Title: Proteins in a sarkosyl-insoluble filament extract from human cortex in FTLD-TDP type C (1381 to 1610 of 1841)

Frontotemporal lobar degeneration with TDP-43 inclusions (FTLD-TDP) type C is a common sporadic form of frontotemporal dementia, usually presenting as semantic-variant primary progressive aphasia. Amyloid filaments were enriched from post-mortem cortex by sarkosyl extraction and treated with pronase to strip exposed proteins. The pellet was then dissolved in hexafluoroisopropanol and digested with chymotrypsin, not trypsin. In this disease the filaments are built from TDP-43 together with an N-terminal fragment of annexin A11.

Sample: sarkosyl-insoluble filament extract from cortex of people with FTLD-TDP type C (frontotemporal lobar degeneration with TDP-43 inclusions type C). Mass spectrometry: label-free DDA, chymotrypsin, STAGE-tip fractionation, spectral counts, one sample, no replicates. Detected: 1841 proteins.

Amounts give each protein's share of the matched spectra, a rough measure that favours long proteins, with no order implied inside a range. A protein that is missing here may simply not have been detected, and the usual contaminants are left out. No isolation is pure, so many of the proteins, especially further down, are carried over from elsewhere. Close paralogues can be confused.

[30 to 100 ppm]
  Alpha-2-macroglobulin (A2M) — usual location: secreted
  L-aminoadipate-semialdehyde dehydrogenase-phosphopantetheinyl transferase (AASDHPPT) — usual location: cytoplasm and cytosol
  ATP-binding cassette sub-family F member 1 (ABCF1) — usual location: cytoplasm and nucleus
  Actin-binding LIM protein 3 (ABLIM3) — usual location: cytoplasm
  Complex I assembly factor ACAD9, mitochondrial (ACAD9) — usual location: mitochondrion
  Alkaline ceramidase 3 (ACER3) — usual location: endoplasmic reticulum and Golgi
  Actin-related protein 3 (ACTR3) — usual location: cytoplasm and cytoskeleton
  AFG1-like ATPase (AFG1L) — usual location: mitochondrion
  Arf-GAP with GTPase, ANK repeat and PH domain-containing protein 1 (AGAP1) — usual location: cytoplasm
  Glycogen debranching enzyme (AGL) — usual location: cytoplasm
  1-acyl-sn-glycerol-3-phosphate acyltransferase delta (AGPAT4) — usual location: endoplasmic reticulum
  Aldo-keto reductase family 1 member A1 (AKR1A1) — usual location: cytoplasm and cytosol
  RAC-alpha serine/threonine-protein kinase (AKT1) — usual location: cytoplasm and nucleus
  Cytosolic 10-formyltetrahydrofolate dehydrogenase (ALDH1L1) — usual location: cytoplasm and cytosol
  Aminomethyltransferase, mitochondrial (AMT) — usual location: mitochondrion
  AP-1 complex subunit mu-1 (AP1M1) — usual location: Golgi and cytoplasmic vesicle
  ADP-ribosylation factor 5 (ARF5) — usual location: Golgi and cytoplasm
  Rho GTPase-activating protein 5 (ARHGAP5) — usual location: cytoplasm and cell membrane
  Rho GDP-dissociation inhibitor 2 (ARHGDIB) — usual location: cytoplasm and cytosol
  ADP-ribosylation factor-like protein 15 (ARL15)
  Aryl hydrocarbon receptor nuclear translocator 2 (ARNT2) — usual location: nucleus
  Set1/Ash2 histone methyltransferase complex subunit ASH2 (ASH2L) — usual location: nucleus
  Ubiquitin-like-conjugating enzyme ATG3 (ATG3) — usual location: cytoplasm
  ATP synthase F(0) complex subunit j, mitochondrial (ATP5MJ) — usual location: mitochondrion
  V-type proton ATPase 21 kDa proteolipid subunit c'' (ATP6V0B) — usual location: cytoplasmic vesicle and clathrin-coated vesicle membrane
  Late secretory pathway protein AVL9 homolog (AVL9) — usual location: recycling endosome and membrane
  BCAS3 microtubule associated cell migration factor (BCAS3) — usual location: nucleus and cytoplasm
  Myc box-dependent-interacting protein 1 (BIN1) — usual location: nucleus and cytoplasm
  Serine/threonine-protein kinase B-raf (BRAF) — usual location: nucleus and cytoplasm
  eIF5-mimic protein 2 (BZW1)
  Carbonic anhydrase 1 (CA1) — usual location: cytoplasm
  Voltage-dependent calcium channel gamma-3 subunit (CACNG3) — usual location: membrane
  Cell adhesion molecule 2 (CADM2) — usual location: cell membrane and synapse
  Calcium-dependent secretion activator 2 (CADPS2) — usual location: cytoplasmic vesicle membrane and synapse
  Calmodulin-regulated spectrin-associated protein 2 (CAMSAP2) — usual location: cytoplasm and cytoskeleton
  Carnosine synthase 1 (CARNS1)
  E3 ubiquitin-protein ligase Hakai (CBLL1) — usual location: nucleus and nucleoplasm
  T-complex protein 1 subunit delta (CCT4) — usual location: cytoplasm and melanosome
  Cyclin-dependent kinase 14 (CDK14) — usual location: cell membrane and cytoplasm
  CUGBP Elav-like family member 5 (CELF5) — usual location: nucleus and cytoplasm
  Centromere protein V (CENPV) — usual location: chromosome and centromere
  Charged multivesicular body protein 7 (CHMP7) — usual location: cytoplasm and nucleus
  Probable cytosolic iron-sulfur protein assembly protein CIAO1 (CIAO1) — usual location: cytoplasm
  Collagen alpha-1(IV) chain (COL4A1) — usual location: secreted and extracellular space
  Coenzyme Q-binding protein COQ10 homolog A, mitochondrial (COQ10A) — usual location: mitochondrion
  Coronin-1C (CORO1C) — usual location: cell membrane and cell projection
  Cytochrome c oxidase subunit 6A1, mitochondrial (COX6A1) — usual location: mitochondrion
  Copine-2 (CPNE2) — usual location: cytoplasm and nucleus
  Lambda-crystallin homolog (CRYL1) — usual location: cytoplasm
  C-terminal-binding protein 1 (CTBP1) — usual location: cytoplasm and nucleus
  Sterol 26-hydroxylase, mitochondrial (CYP27A1) — usual location: mitochondrion
  CYFIP-related Rac1 interactor B (CYRIB) — usual location: membrane and mitochondrion
  Aspartate--tRNA ligase, mitochondrial (DARS2) — usual location: mitochondrion
  Drebrin-like protein (DBNL) — usual location: cytoplasm and cytoskeleton
  Lipoamide acyltransferase component of branched-chain alpha-keto acid dehydrogenase complex, mitochondrial (DBT) — usual location: mitochondrion
  Derlin-1 (DERL1) — usual location: endoplasmic reticulum
  Disco-interacting protein 2 homolog B (DIP2B) — usual location: cell projection and dendrite
  ATP synthase subunit s, mitochondrial (DMAC2L) — usual location: mitochondrion
  DnaJ homolog subfamily B member 2 (DNAJB2) — usual location: cytoplasm and nucleus
  DnaJ homolog subfamily C member 8 (DNAJC8) — usual location: nucleus
  Dedicator of cytokinesis protein 1 (DOCK1) — usual location: cytoplasm and membrane
  Enoyl-CoA hydratase, mitochondrial (ECHS1) — usual location: mitochondrion
  Elongation factor 1-gamma (EEF1G)
  Selenocysteine-specific elongation factor (EEFSEC) — usual location: cytoplasm and nucleus
  Etoposide-induced protein 2.4 homolog (EI24) — usual location: nucleus and cytoplasm
  Eukaryotic translation initiation factor 5A-1 (EIF5A) — usual location: cytoplasm and nucleus
  Elongin-B (ELOB) — usual location: nucleus
  Elongin-C (ELOC) — usual location: nucleus
  Gamma-enolase (ENO2) — usual location: cytoplasm and cell membrane
  Band 4.1-like protein 4B (EPB41L4B) — usual location: cytoplasm and cell junction
  Mammalian ependymin-related protein 1 (EPDR1) — usual location: lysosome and secreted
  Ephrin type-A receptor 4 (EPHA4) — usual location: cell membrane and cell projection
  ERI1 exoribonuclease 3 (ERI3)
  EVI5-like protein (EVI5L)
  Exocyst complex component 1 (EXOC1) — usual location: midbody and midbody ring
  Exocyst complex component 2 (EXOC2) — usual location: midbody and midbody ring
  Exocyst complex component 5 (EXOC5) — usual location: cytoplasm and midbody
  FAS-associated factor 2 (FAF2) — usual location: cytoplasm and lipid droplet
  FAST kinase domain-containing protein 5, mitochondrial (FASTKD5) — usual location: mitochondrion
  Protein flightless-1 homolog (FLII) — usual location: nucleus and cytoplasm
  FERM domain-containing protein 4A (FRMD4A) — usual location: cytoplasm and cytoskeleton
  Gamma-aminobutyric acid receptor subunit gamma-2 (GABRG2) — usual location: postsynaptic cell membrane and cell membrane
  Guanine deaminase (GDA)
  Transmembrane glycoprotein NMB (GPNMB) — usual location: cell membrane and melanosome membrane
  COP9 signalosome complex subunit 1 (GPS1) — usual location: cytoplasm and nucleus
  GRAM domain-containing protein 4 (GRAMD4) — usual location: mitochondrion and endoplasmic reticulum
  Glyoxylate reductase/hydroxypyruvate reductase (GRHPR)
  Glutamate receptor ionotropic, NMDA 2B (GRIN2B) — usual location: cell membrane and postsynaptic cell membrane
  GrpE protein homolog 1, mitochondrial (GRPEL1) — usual location: mitochondrion
  Histone H1.10 (H1-10) — usual location: nucleus and chromosome
  Haloacid dehalogenase-like hydrolase domain-containing 5 (HDHD5)
  MTRF1L release factor glutamine methyltransferase (HEMK1) — usual location: mitochondrion
  Protein HID1 (HID1) — usual location: cytoplasm and Golgi
  Huntingtin (HTT) — usual location: cytoplasm and nucleus
  Antiviral innate immune response effector IFIT1 (IFIT1) — usual location: cytoplasm
  Intraflagellar transport protein 81 homolog (IFT81) — usual location: cell projection and cilium
  MICOS complex subunit MIC60 (IMMT) — usual location: mitochondrion
  Inositol monophosphatase 1 (IMPA1) — usual location: cytoplasm
  Isochorismatase domain-containing protein 1 (ISOC1)
  Bifunctional arginine demethylase and lysyl-hydroxylase JMJD6 (JMJD6) — usual location: nucleus and nucleoplasm
  Junctophilin-3 (JPH3) — usual location: cell membrane and endoplasmic reticulum
  Katanin p80 WD40 repeat-containing subunit B1 (KATNB1) — usual location: cytoplasm and cytoskeleton
  Kinesin-like protein KIF21B (KIF21B) — usual location: cytoplasm and cytoskeleton
  LanC-like protein 2 (LANCL2) — usual location: nucleus and cytoplasm
  Galectin-8 (LGALS8) — usual location: cytoplasmic vesicle and cytoplasm
  Microtubule-associated serine/threonine-protein kinase 3 (MAST3) — usual location: cytoplasm
  Methylcrotonoyl-CoA carboxylase beta chain, mitochondrial (MCCC2) — usual location: mitochondrion
  Guanine nucleotide exchange factor DBS (MCF2L) — usual location: cytoplasm and cell membrane
  MICOS complex subunit MIC10 (MICOS10) — usual location: mitochondrion
  MICOS complex subunit MIC13 (MICOS13) — usual location: mitochondrion
  Corrinoid adenosyltransferase MMAB (MMAB) — usual location: mitochondrion
  Methylmalonyl-CoA mutase, mitochondrial (MMUT) — usual location: mitochondrion and cytoplasm
  Mitochondrial pyruvate carrier 1 (MPC1) — usual location: mitochondrion
  Large ribosomal subunit protein uL1m (MRPL1) — usual location: mitochondrion
  Large ribosomal subunit protein bL19m (MRPL19) — usual location: mitochondrion
  Large ribosomal subunit protein bL28m (MRPL28) — usual location: mitochondrion
  Large ribosomal subunit protein bL35m (MRPL35) — usual location: mitochondrion
  Small ribosomal subunit protein mS26 (MRPS26) — usual location: mitochondrion
  Small ribosomal subunit protein mS27 (MRPS27) — usual location: cytoplasm and mitochondrion
  Myb-binding protein 1A (MYBBP1A) — usual location: cytoplasm and nucleus
  NAD kinase 2, mitochondrial (NADK2) — usual location: mitochondrion
  Nuclear receptor coactivator 5 (NCOA5) — usual location: nucleus
  NADH dehydrogenase [ubiquinone] 1 beta subcomplex subunit 10 (NDUFB10) — usual location: mitochondrion
  NADH dehydrogenase [ubiquinone] iron-sulfur protein 4, mitochondrial (NDUFS4) — usual location: mitochondrion
  Notchless protein homolog 1 (NLE1) — usual location: nucleus and nucleolus
  Neuroplastin (NPTN) — usual location: cell membrane and postsynaptic density
  Diphosphoinositol polyphosphate phosphohydrolase 1 (NUDT3) — usual location: cytoplasm and nucleus
  Obg-like ATPase 1 (OLA1) — usual location: cytoplasm and nucleus
  Optineurin (OPTN) — usual location: cytoplasm and perinuclear region
  Oxysterol-binding protein-related protein 8 (OSBPL8) — usual location: endoplasmic reticulum and nucleus
  Serine/threonine-protein kinase OSR1 (OXSR1) — usual location: cytoplasm
  Protein kinase C and casein kinase substrate in neurons protein 1 (PACSIN1) — usual location: cytoplasm and cell projection
  Propionyl-CoA carboxylase alpha chain, mitochondrial (PCCA) — usual location: mitochondrion
  Dual specificity calcium/calmodulin-dependent 3',5'-cyclic nucleotide phosphodiesterase 1A (PDE1A)
  3',5'-cyclic-AMP phosphodiesterase 4D (PDE4D) — usual location: apical cell membrane and cytoplasm
  Pyruvate dehydrogenase protein X component, mitochondrial (PDHX) — usual location: mitochondrion
  Sister chromatid cohesion protein PDS5 homolog B (PDS5B) — usual location: nucleus
  Astrocytic phosphoprotein PEA-15 (PEA15) — usual location: cytoplasm
  Pescadillo homolog (PES1) — usual location: nucleus and nucleolus
  Peroxisomal membrane protein PEX16 (PEX16) — usual location: peroxisome
  PHD finger protein 6 (PHF6) — usual location: nucleus and nucleolus
  Phytanoyl-CoA hydroxylase-interacting protein-like (PHYHIPL)
  Phosphatidylinositol 5-phosphate 4-kinase type-2 gamma (PIP4K2C) — usual location: endoplasmic reticulum and cytoplasm
  PI-PLC X domain-containing protein 3 (PLCXD3) — usual location: cytoplasm
  Plasminogen receptor (KT) (PLGRKT) — usual location: cell membrane
  Protein phosphatase 1F (PPM1F)
  Protein phosphatase methylesterase 1 (PPME1)
  Thioredoxin-dependent peroxide reductase, mitochondrial (PRDX3) — usual location: mitochondrion and cytoplasm
  cAMP-dependent protein kinase type I-alpha regulatory subunit (PRKAR1A) — usual location: cell membrane
  Protein kinase C delta type (PRKCD) — usual location: cytoplasm and perinuclear region
  Pre-mRNA-processing factor 39 (PRPF39) — usual location: nucleus
  Phosphatidylinositol 3,4,5-trisphosphate 3-phosphatase and dual-specificity protein phosphatase PTEN (PTEN) — usual location: cytoplasm and nucleus
  Focal adhesion kinase 1 (PTK2) — usual location: cell junction and focal adhesion
  Transcriptional regulator protein Pur-beta (PURB) — usual location: nucleus
  KH domain-containing RNA-binding protein QKI (QKI) — usual location: nucleus and cytoplasm
  UV excision repair protein RAD23 homolog A (RAD23A) — usual location: nucleus
  mRNA export factor RAE1 (RAE1) — usual location: cytoplasm and nucleus
  Ran-specific GTPase-activating protein (RANBP1)
  Rap1 GTPase-activating protein 2 (RAP1GAP2) — usual location: cytoplasm and perinuclear region
  Rap1 GTPase-GDP dissociation stimulator 1 (RAP1GDS1) — usual location: cytoplasm and cytosol
  Ras GTPase-activating protein nGAP (RASAL2)
  Regulator of chromosome condensation (RCC1) — usual location: nucleus and chromosome
  ATP-dependent DNA helicase Q1 (RECQL) — usual location: nucleus
  Man(5)GlcNAc(2)-PP-dolichol translocation protein RFT1 (RFT1) — usual location: endoplasmic reticulum
  Regulating synaptic membrane exocytosis protein 3 (RIMS3) — usual location: synapse
  Large ribosomal subunit protein uL5 (RPL11) — usual location: nucleus and nucleolus
  Large ribosomal subunit protein eL29 (RPL29) — usual location: cytoplasm
  Small ribosomal subunit protein eS27 (RPS27) — usual location: cytoplasm and nucleus
  Small ribosomal subunit protein uS3 (RPS3) — usual location: cytoplasm and nucleus
  NAD(P)H oxidoreductase RTN4IP1, mitochondrial (RTN4IP1) — usual location: mitochondrion
  Spliceosome associated factor 3, U4/U6 recycling protein (SART3) — usual location: nucleus and nucleoplasm
  Lathosterol oxidase (SC5D) — usual location: endoplasmic reticulum
  S phase cyclin A-associated protein in the endoplasmic reticulum (SCAPER) — usual location: endoplasmic reticulum and nucleus
  Protein SEC13 homolog (SEC13) — usual location: cytoplasmic vesicle and copii-coated vesicle membrane
  SEC14-like protein 2 (SEC14L2) — usual location: cytoplasm and nucleus
  Protein transport protein Sec24C (SEC24C) — usual location: cytoplasmic vesicle and copii-coated vesicle membrane
  Translocation protein SEC63 homolog (SEC63) — usual location: endoplasmic reticulum
  Septin-10 (SEPTIN10) — usual location: cytoplasm and cytoskeleton
  Neuronal-specific septin-3 (SEPTIN3) — usual location: cytoplasm and cytoskeleton
  Serine incorporator 3 (SERINC3) — usual location: cell membrane and Golgi
  Glia-derived nexin (SERPINE2) — usual location: secreted and extracellular space
  Splicing factor 1 (SF1) — usual location: nucleus
  SH2 domain-containing protein 3C (SH2D3C) — usual location: cytoplasm and cell membrane
  NAD-dependent protein deacetylase sirtuin-3, mitochondrial (SIRT3) — usual location: mitochondrion
  Mitochondrial dicarboxylate carrier (SLC25A10) — usual location: mitochondrion
  Mitochondrial nicotinamide adenine dinucleotide transporter SLC25A51 (SLC25A51) — usual location: mitochondrion
  Nucleotide sugar transporter SLC35B4 (SLC35B4) — usual location: endoplasmic reticulum
  Zinc transporter SLC39A7 (SLC39A7) — usual location: endoplasmic reticulum and Golgi
  STE20-like serine/threonine-protein kinase (SLK) — usual location: cytoplasm
  Sorbin and SH3 domain-containing protein 1 (SORBS1) — usual location: cell junction and adherens junction
  Calcium-responsive transactivator (SS18L1) — usual location: nucleus and chromosome
  Surfeit locus protein 1 (SURF1) — usual location: mitochondrion
  Nesprin-1 (SYNE1) — usual location: nucleus and cytoplasm
  Synaptopodin (SYNPO) — usual location: cytoplasm and cytoskeleton
  Synaptotagmin-7 (SYT7) — usual location: cell membrane and presynaptic cell membrane
  TATA-binding protein-associated factor 2N (TAF15) — usual location: nucleus and cytoplasm
  Transgelin-3 (TAGLN3)
  Phosphatidate cytidylyltransferase, mitochondrial (TAMM41) — usual location: mitochondrion
  Tax1-binding protein 3 (TAX1BP3) — usual location: cytoplasm and nucleus
  TBC1 domain family member 4 (TBC1D4) — usual location: cytoplasm
  T-box brain protein 1 (TBR1) — usual location: nucleus
  Telomeric repeat-binding factor 2-interacting protein 1 (TERF2IP) — usual location: nucleus and cytoplasm
  Thyroid hormone receptor-associated protein 3 (THRAP3) — usual location: nucleus and nucleoplasm
  Transmembrane and coiled-coil domains protein 1 (TMCC1) — usual location: endoplasmic reticulum
  Calcium load-activated calcium channel (TMCO1) — usual location: endoplasmic reticulum and Golgi
  Transmembrane protein 101 (TMEM101) — usual location: membrane
  Translationally-controlled tumor protein (TPT1) — usual location: cytoplasm
  Trafficking protein particle complex subunit 1 (TRAPPC1) — usual location: Golgi and endoplasmic reticulum
  Trafficking protein particle complex subunit 9 (TRAPPC9) — usual location: Golgi and endoplasmic reticulum
  E3 ubiquitin/ISG15 ligase TRIM25 (TRIM25) — usual location: cytoplasm and stress granule
  Thioredoxin-like protein 1 (TXNL1) — usual location: cytoplasm and nucleus
  Ubiquitin-conjugating enzyme E2 D2 (UBE2D2)
  Ubiquitin-like domain-containing CTD phosphatase 1 (UBLCP1) — usual location: nucleus
  E3 ubiquitin-protein ligase UBR3 (UBR3) — usual location: membrane
  Ubiquitin carboxyl-terminal hydrolase 22 (USP22) — usual location: nucleus and cytoplasm
  Ubiquitin carboxyl-terminal hydrolase 7 (USP7) — usual location: nucleus and cytoplasm
  Valine--tRNA ligase (VARS1)
  Vitamin K epoxide reductase complex subunit 1-like protein 1 (VKORC1L1) — usual location: endoplasmic reticulum
  Vacuolar protein sorting-associated protein 11 homolog (VPS11) — usual location: endosome and late endosome membrane
  Vacuolar protein sorting-associated protein 18 homolog (VPS18) — usual location: late endosome membrane and lysosome
  Vacuolar protein sorting-associated protein 33B (VPS33B) — usual location: late endosome membrane and lysosome
  Vacuolar protein sorting-associated protein 4B (VPS4B) — usual location: late endosome membrane
  Tryptophan--tRNA ligase, mitochondrial (WARS2) — usual location: mitochondrion
  WD repeat-containing protein 44 (WDR44) — usual location: cytoplasm and cytosol
  WD repeat-containing protein 48 (WDR48) — usual location: nucleus and cytoplasm
  Exportin-7 (XPO7) — usual location: cytoplasm and nucleus
  Protein yippee-like 4 (YPEL4) — usual location: nucleus and nucleolus
  YTH domain-containing protein 1 (YTHDC1) — usual location: nucleus
  Zinc finger MYND domain-containing protein 11 (ZMYND11) — usual location: nucleus and chromosome
  Zinc finger protein 891 (ZNF891) — usual location: nucleus